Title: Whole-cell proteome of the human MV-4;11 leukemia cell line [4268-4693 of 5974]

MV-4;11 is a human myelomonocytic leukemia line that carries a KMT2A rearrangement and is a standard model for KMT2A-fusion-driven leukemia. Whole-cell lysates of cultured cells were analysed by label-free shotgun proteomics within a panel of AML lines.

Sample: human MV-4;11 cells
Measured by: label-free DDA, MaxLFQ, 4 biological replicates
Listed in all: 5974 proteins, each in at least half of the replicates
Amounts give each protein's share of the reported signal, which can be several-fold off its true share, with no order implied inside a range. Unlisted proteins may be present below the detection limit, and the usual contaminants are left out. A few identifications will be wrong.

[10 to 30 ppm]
ACAD10
ADAP1
ADO
AFF1
AFG2B
ALG2
ALOX5AP
ANAPC4
ANKS1A
ANTXR2
AP1S1
APOBEC3B
ARFIP2
ARHGAP26
ARHGAP9
ARID4B
ARIH2
ARL6IP6
ASL
ATE1
ATF2
ATG16L1
ATP6AP1
ATP6V0C
B3GAT3
BAIAP2
BLOC1S2
BRPF1
CACTIN
CBX8
CCDC134
CCDC90B
CCNH
CD300LF
CD46
CDAN1
CDC45
CDKAL1
CDS2
CHMP2B
CIAO2A
CLCN7
CLK1
CMTR1
COG3
COQ3
CPM
CREB1/CREM
CTBS
CTU1
CTU2
CYFIP2
CYRIA
DDA1
DHRS4
DLG1
DNAJA4
DOP1B
DPH1
DPH2
DPH5
DSN1
ECE1
ECSIT
EFR3A
EIF4EBP2
EIF4ENIF1
ELP4
ELP5
EMB
ENG
EPDR1
ERCC1
ERI3
EXD2
F11R
FAM20B
FARS2
FCER2
FHIP2A
FLT3
FNDC3A
FTSJ1
GCHFR
GCLC
GCOM1
GNPNAT1
GOLM2
GPAT4
GTF2H1
CRAL-TRIO domain-containing protein (H7C417)
HDAC4
HOMER1
IBA57
IER3IP1
INTS8
ISCA2
KDM5B
KHDC4
KIF23
KLC4
LENG8
LGALS12
LGALS3
LGALS8
LIN7C
LMF2
LRCH1
LRRC57
LRSAM1
LST1
MACROD1
MARK3
MBP
MCRIP1
MED15
MED19
MED27
METTL2B/METTL2A
MFSD1
MICOS10
MILR1
MIS12
MITD1
MLST8
MMGT1
MOSPD2
MRPL22
MRPL57
MRPS33
MTHFSD
MTMR14
MTMR9
MYADM
MYB
NAAA
NEU1
NFRKB
NFYB
NKTR
NMNAT1
NOA1
NPC1
NRM
NSMCE1
NSMCE3
NUDT8
NUF2
ODF2
OTULINL
OXSM
PARP4
PCYOX1L
PHF2
PHF8
PHKG2
PI4KB
PIK3R2
PIP5K1A
PJA2
PLIN2
PLK1
POLB
POLG
POLR3C
POP7
PRC1
PRKCA
PRORP
PTGR1
PTPN9
Uncharacterized protein FLJ45252 (Q6ZSR9)
QPRT
RAB31
RAB43
RABEPK
RABGGTB
RABIF
RALGAPA2
RASA1
RASA2
RBM15B
RBX1
RGPD3
RINT1
RNASE6
RNF31
RPL26L1
RTN4IP1
SACS
SEC61G
SENP1
SERINC1
SETD2
SETMAR
SIAE
SLC25A20
SLC30A1
SLC30A9
SLC39A3
SLC43A3
SMARCAL1
SMG9
SMIM12
SNIP1
SOAT1
SPECC1L
SSH3
STK39
STRIP1
STX16
STX6
SULT1A3
SUPT4H1
TAF6L
TBC1D24
TBXAS1
TDRD3
TFAP4
TFDP1
TIFAB
TMEM161A
TMEM179B
TMEM87A
TNFAIP2
TNFRSF10B
TOR4A
TRAF6
TRAPPC9
TRERF1
TRIM5
TRMT13
TRPM2
TTC19
TUT1
TWF1
TYROBP
UBE2E1
UBR1
UIMC1
USE1
USP32
UXT
VAT1L
VPS37A
VPS39
VPS72
VPS8
WDR37
WIPI2
YEATS4
YJU2
ZNF428
ZNF592
ZNHIT2

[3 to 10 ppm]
ADCY9
AK4
ALAS1
ALG6
ANKZF1
APOOL
ARID4A
ARL2
ARL8A
ARMH3
ARSA
ASDURF
ATG13
ATPAF2
ATXN7L3B
BAG4
BCOR
BLOC1S1
BOLA3
BORCS6
BUB1
C1orf174
C2orf49
C3orf38
CAAP1
CBR4
CC2D1B
CCDC117
CCNB1
CENPU
CHEK1
CIB1
CIT
CKAP2
CLASRP
CLEC16A
CLYBL
CMC2
CNOT6L
CNPY4
COMMD3
DAG1
DCAKD
DCP2
DGCR8
DSCC1
DUS1L
ELP6
ERAL1
ETNK1
F5GX68
FAM76B
FBXL20
FBXO7
FCGR2A
FKBPL
FYCO1
FYTTD1
GEMIN2
GEMIN8
GIMAP1
GINS2
GNB1L
GOLGA7
GPSM3
GTF2A2
GTF2H3
GUF1
GUK1
HMX3
HPS3
HPS5
HSCB
IRAK1
ISYNA1
ITGB7
ITPK1
LDB1
LRRC58
MAF1
MALSU1
MED29
MGMT
MICU2
MID1IP1
MIS18BP1
MKNK1
MPC1
MPC2
MRPL32
MT-ND1
MTHFR
MTNAP1
MYL6B
NAA20
NAA35
NARS
NCAPH2
NCK2
NFX1
NHEJ1
NKAP
ORC1
ORMDL1
OSBPL11
PHC2
PHLPP1
PIP4P1
PISD
PLA2G15
PLD1
PMF1
PNKD
POLR3D
POM121C
POMK
POP4
PPOX
PPP1R12C
PPP2CB
PTGFRN
PTK2
PURB
QRSL1
RAB24
RAB37
RAD18
RBM45
RCOR3
RFX5
RGS14
RMND1
RPUSD3
RWDD1
SEMA4D
SH3BP5L
SIGMAR1
SLC12A9
SLC19A1
SLC39A10
SLC39A9
SMG7
STEEP1
TAF7
TAF9
TAX1BP3
TGS1
TLR9
TMEM14C
TPM1
TRAPPC2L
TREX1
TRUB1
TSC2
TTC17
TTI2
TUBA8
UBAC1
UFSP2
UQCC4
VPS41
WDR6
YIPF5
ZBTB33
ZHX1
ZNF24
ZNF346
ZNF629
ZNF93
ZNFX1
ZWILCH